== IGL c562_light_IGKV1D-39_IGKJ1 (A0A5C2GAW1), Homo sapiens ==

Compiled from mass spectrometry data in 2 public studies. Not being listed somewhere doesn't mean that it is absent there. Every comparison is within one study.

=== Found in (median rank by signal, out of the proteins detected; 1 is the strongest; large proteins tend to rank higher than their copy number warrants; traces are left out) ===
- kidney perfusate	no. 220 of 310 (1 study)
- breast	no. 1900 of 7300 (1 study)

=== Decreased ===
- surgically resected breast tissue from patients with triple-negative breast cancer | triple-negative breast tumor vs matched adjacent non-tumor tissue | 6.9× (n=9)